Mus musculus Coq4 – Ubiquinone biosynthesis protein COQ4 homolog, mitochondrial [Q8BGB8]

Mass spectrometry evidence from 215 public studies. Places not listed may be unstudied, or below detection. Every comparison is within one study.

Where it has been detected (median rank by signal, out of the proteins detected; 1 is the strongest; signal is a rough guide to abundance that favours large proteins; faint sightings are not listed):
* kidney tubules  no. 970 of 6100 (2 studies, 970 to 980)
* C2C12 myotubes  no. 1000 of 5300 (2 studies, 220 to 1800)
* small intestine epithelium  no. 1300 of 4900 (1 study)
* left ventricle  no. 1400 of 4800 (5 studies, 970 to 2800)
* Hepa 1-6 cells  no. 1800 of 7800 (1 study)
* right ventricle  no. 1600 of 4900 (3 studies, 1000 to 3000)
* glomerulus  no. 2000 of 7200 (2 studies, 1500 to 2600)
* skeletal muscle fibers  no. 1000 of 1800 (1 study)
* intestinal crypts  no. 1500 of 3800 (2 studies, 1100 to 1800)
* cortex  no. 2000 of 6700 (1 study)
* cardiomyocytes  no. 1800 of 5800 (2 studies, 1500 to 2200)
* brown adipose tissue  no. 1700 of 4500 (10 studies, middle half 1200 to 1900)
* soleus muscle  no. 1800 of 4800 (5 studies, 1700 to 2300)
* heart infarct border zone  no. 1400 of 2900 (1 study)
* mini-oocytes  no. 2100 of 6000 (1 study)
* Neuro-2a cells  no. 2400 of 7200 (2 studies, 2200 to 2500)
* large intestine  no. 2400 of 7300 (1 study)
* intestinal epithelial cells  no. 2400 of 7300 (1 study)
* colon epithelial cells  no. 2400 of 6800 (3 studies, 2200 to 4600)
* Y1 cells  no. 1700 of 3400 (1 study)
* kidney  no. 2300 of 5700 (19 studies, middle half 1400 to 2500)
* hepatocytes  no. 2200 of 5300 (4 studies, 1000 to 3800)
* colon  no. 2700 of 8200 (4 studies, 850 to 3700)
* Ba/F3 cells  no. 2100 of 4900 (1 study)
* heart  no. 2100 of 4500 (22 studies, middle half 1700 to 2300)
* diaphragm  no. 2500 of 6100 (1 study)
* gastric epithelial cells  no. 2200 of 4400 (1 study)
* pancreatic islets  no. 2800 of 7200 (2 studies, 2600 to 2900)
* stomach  no. 2900 of 7700 (3 studies, 2200 to 4300)
* colon (Mus musculus with Citrobacter rodentium)  no. 2300 of 4700 (1 study)
* gastrocnemius muscle  no. 2000 of 3800 (4 studies, 1800 to 2500)
* subcutaneous adipose tissue  no. 3200 of 8700 (1 study)
* left atrium  no. 2500 of 5300 (2 studies, 1900 to 3200)
* heart left ventricle  no. 2500 of 5000 (3 studies, 1500 to 3000)
* skeletal muscle  no. 2400 of 4600 (5 studies, 930 to 3700)
* gonadal adipose tissue  no. 3000 of 6400 (1 study)
* adipose tissue  no. 3000 of 6500 (1 study)
* B16-F10 cells  no. 3300 of 7400 (1 study)
* primary hepatocytes  no. 2700 of 4900 (2 studies, 2300 to 3100)
* cultured hippocampal neurons  no. 2600 of 4400 (1 study)
* small intestine  no. 3000 of 6000 (2 studies, 1800 to 4300)
* cerebral cortex  no. 3500 of 7900 (2 studies, 2600 to 4300)
* right atrium  no. 2900 of 5500 (2 studies, 2000 to 3800)
* intestine  no. 3500 of 7800 (2 studies, 3000 to 4000)
* visceral adipose tissue  no. 3700 of 8700 (1 study)
* intestinal organoids  no. 2900 of 5300 (2 studies, 2700 to 3200)
* BV-2 cells  no. 3400 of 7100 (2 studies, 3100 to 3800)
* neuroblastoma tumor  no. 3700 of 8200 (2 studies, 3200 to 4200)
* hematopoietic progenitor cells  no. 3400 of 6600 (1 study)
* pancreatic epithelial cells  no. 3100 of 5400 (1 study)
* liver  no. 3200 of 5700 (43 studies, middle half 2600 to 3500)
* Th2 cells  no. 3700 of 7200 (1 study)
* pancreas  no. 3800 of 7400 (2 studies, 3600 to 4000)
* immortalized macrophages  no. 3100 of 4900 (1 study)
* subcutaneous white adipose tissue  no. 3700 of 7100 (2 studies, 3000 to 4500)
* splenic red pulp macrophages  no. 3600 of 6400 (1 study)
* embryonic stem cells  no. 3700 of 6800 (5 studies, 3300 to 4700)
* colon epithelium (Mus musculus with Citrobacter rodentium)  no. 3600 of 6300 (1 study)
* IMG microglial cells  no. 4100 of 7700 (2 studies, 3700 to 4500)
* activated B cells  no. 4200 of 7800 (2 studies, 3900 to 4400)
* hippocampus  no. 3900 of 6800 (7 studies, 1900 to 4900)
* MIN6 cells  no. 4400 of 8300 (1 study)
* fibroblasts  no. 4300 of 7900 (1 study)
* hepatoma cells  no. 4500 of 8600 (1 study)
* mIMCD3 cells  no. 3600 of 5400 (1 study)
* Th17 cells  no. 3800 of 6000 (1 study)
* ovary  no. 4400 of 7900 (1 study)
* immortalized bone marrow-derived macrophages  no. 3900 of 6300 (1 study)
* round spermatids  no. 4200 of 7000 (1 study)
* proximal colon  no. 3900 of 5900 (1 study)
* astrocytes  no. 4300 of 6800 (2 studies, 3700 to 4800)
* hippocampal neurons  no. 4400 of 7300 (2 studies, 4200 to 4700)
* bone marrow inflammatory monocytes  no. 4300 of 6700 (1 study)
* cerebellum  no. 4400 of 6900 (3 studies, 2100 to 4600)
* CD8+ T cells  no. 4500 of 7100 (3 studies, 4100 to 4600)
* embryonic fibroblasts  no. 4700 of 7700 (7 studies, 3100 to 5800)
* thymus  no. 4800 of 8000 (1 study)
* RAW264.7 cells  no. 4300 of 6200 (1 study)
* kidney glomerulus  no. 5100 of 8800 (1 study)
* testis  no. 4800 of 7800 (2 studies, 3800 to 5900)
* brain  no. 4900 of 8000 (4 studies, 4100 to 6500)
* primary neurons  no. 5300 of 9200 (1 study)
* gonadal white adipocytes  no. 5000 of 7600 (1 study)
* pancreatic cancer cells  no. 4800 of 7100 (1 study)
* C2C12 cells  no. 5000 of 7200 (1 study)
* spinal cord macrophages  no. 5600 of 8400 (1 study)
* dorsal root ganglion  no. 5800 of 8800 (2 studies, 5400 to 6100)
* glomeruli  no. 6500 of 9700 (1 study)

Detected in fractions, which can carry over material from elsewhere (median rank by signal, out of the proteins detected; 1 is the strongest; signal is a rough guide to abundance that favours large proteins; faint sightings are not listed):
* brown adipose tissue, mitochondria  no. 1200 of 4300 (1 study)
* bone marrow, membranes  no. 2400 of 8500 (1 study)

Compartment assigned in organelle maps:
* mitochondrion  E14TG2a cells

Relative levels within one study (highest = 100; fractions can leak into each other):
* kidney 100
* BV-2 cells 100, microglia 6, cultured microglia 5
* kidney 100, liver 60, brain 31
* small intestine 100, heart 97, stomach 87, kidney 83, down to lung 27
* fractions of 4T1 cells: blebbisomes 100, motile vesicles 62, 2800 g pellet 46, large extracellular vesicles 13

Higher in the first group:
* primary B cells from mouse lymph nodes | activated vs naive | 4.1× (n=3)
* CD19+ B cells sorted from lymph nodes of adult C57BL/6 mice | LPS and IL-4 (24 h) vs naive | 2.1× (n=3)
* B cells purified from lymph nodes of adult C57BL/6 mice | anti-CD40 + IL-4 (40 h) vs naive | 2× (n=3)
* B cells purified from lymph nodes of adult C57BL/6 mice | anti-IgM (40 h) vs naive | 2.3× (n=3)
* B cells purified from lymph nodes of adult C57BL/6 mice | anti-IgM + anti-CD40 (40 h) vs naive | 2.9× (n=3)
* B cells purified from lymph nodes of adult C57BL/6 mice | anti-IgM + anti-CD40 + IL-4 (40 h) vs naive | 2.5× (n=3)
* B cells purified from lymph nodes of adult C57BL/6 mice | anti-IgM + IL-4 (40 h) vs naive | 2.2× (n=3)
* CD8+ T cells from wild-type mice | CD3/CD28 stimulation for 48 h vs not stimulated, Foxk1 knockout | 2× (n=4)
* mouse embryonic stem cells (E14TG2a) differentiated towards epiblast-like cells | 48 h of epiblast-like cell induction vs untreated | 1.7× (n=4)
* mouse embryonic stem cells (E14TG2a) differentiated towards epiblast-like cells | 72 h of epiblast-like cell induction vs untreated | 1.8× (n=4)
* ultrapure mitochondria isolated from hearts of 17-week-old mice | Ssbp1 knockout vs control | 2× (n=5)
* heart tissue of mice | Barth syndrome model vs wild type, both given solvent | 4× (n=3)
* kidney of C57BL/6J mice | 4 weeks vs 1 week of age | 2.3× (n=10)
* liver of mice | HPRT1 DsiRNA lipid nanoparticles vs no lipid nanoparticles, wild type | 2.8× (n=3)
* liver of mice | liver-specific Lonp1 knockout vs wild type | 3× (n=3)
* primary hepatocytes isolated from liver of adult male C57BL/6NTac mice and 2D-cultured vs liver of adult male C57BL/6NTac mice | 24 h 2D culture of primary hepatocytes vs whole liver | 1.5× (n=8)
* sorted male germ cells from mouse testis | zygotene vs leptotene spermatocytes | 2× (n=3)
* sorted male germ cells from mouse testis | early pachytene vs zygotene spermatocytes | 1.8× (n=3)
* subcutaneous white adipose tissue of male C57BL/6J mice | cold (5 °C) vs thermoneutral (30 °C), 3 weeks | 2.4× (n=5)

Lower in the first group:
* crude mitochondrial fraction from brown adipose tissue of adult mice | cold (6 °C) for 7 days vs thermoneutrality (30 °C) | 1.5× (n=3)
* interscapular brown adipose tissue of mice | high-fat diet vs normal chow diet | 1.6× (n=4)
* in vitro activated cytotoxic T lymphocytes from mouse, maintained in IL-2 | Usp30 knockout vs wild type, IL-2 maintained | 24× (n=4)
* in vitro activated cytotoxic T lymphocytes from mouse, maintained in IL-2 | Usp30 knockout vs wild type, both restimulated with anti-CD3 for 4.5 h | 11× (n=4)
* in vitro activated cytotoxic T lymphocytes from mouse, maintained in IL-2 | Usp30 knockout vs wild type, both restimulated with anti-CD3 for 4.5 h plus cycloheximide | 24× (n=4)
* in vitro activated cytotoxic T lymphocytes from mouse, maintained in IL-2 | cycloheximide vs none, during 4.5 h anti-CD3 restimulation, Usp30 knockout | 2.3× (n=4)
* hearts of mice | AAV wild-type Rbm20 vs PBS, in wild-type mice | 1.3× (n=4)
* immortalized mouse macrophages (wild type) | LPS (6 h) vs untreated | 1.5× (n=3)
* immortalized mouse macrophages with CRISPR MARCKS knockout | LPS (24 h) vs untreated, in MARCKS knockout cells | 1.8× (n=3)
* mouse oocytes and preimplantation embryos | late 1-cell embryo vs MII oocyte | quantified only in MII oocyte (n=3)
* left ventricle of adult mice | high-fat diet, L-NAME and chronic hypoxia vs standard chow diet | 2× (n=5)
* liver of mice | with gut microbiota vs germ-free, both fed high oleic safflower oil diet | 1.8× (n=5)
* allograft tumors of mouse melanoma cells grown in C57BL/6 mice | Ndufs4 knockout vs non-targeting control | 1.4× (n=4)
* mouse MH22a hepatoma cells | tirapazamine-resistant subline (kept in 5 µM tirapazamine) vs parental line | 1.3× (n=3)
* pancreatic islets of female mice | beta-cell Vps41 knockout vs floxed control | 1.7× (n=3)
* right ventricle of adult mice | high-fat diet, L-NAME and chronic hypoxia vs standard chow diet | 1.7× (n=4)
* sorted male germ cells from mouse testis | round spermatids vs late diplotene spermatocytes | 1.6× (n=3)
* spleen of C57BL/6J mice | 4 weeks vs 1 week of age | 1.5× (n=10)

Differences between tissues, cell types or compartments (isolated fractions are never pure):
* extracellular vesicles from mouse 4T1 breast cancer cells | MoVes vs small EVs | quantified only in MoVes (n=3)
* extracellular vesicles from mouse 4T1 breast cancer cells | MoVes vs large EVs | 4× higher (n=3)
* Mus musculus | kidney vs brain | 3.2× higher (n=2)
* Mus musculus nuclear extract | kidney vs liver, ZT7 | 3× higher (n=3)
* Mus musculus | liver vs brain | 1.9× higher (n=2)
* Mus musculus | lung vs kidney | quantified only in kidney (n=3)
* heart tissue of mice | right atrium vs right ventricle | 1.8× lower (n=3)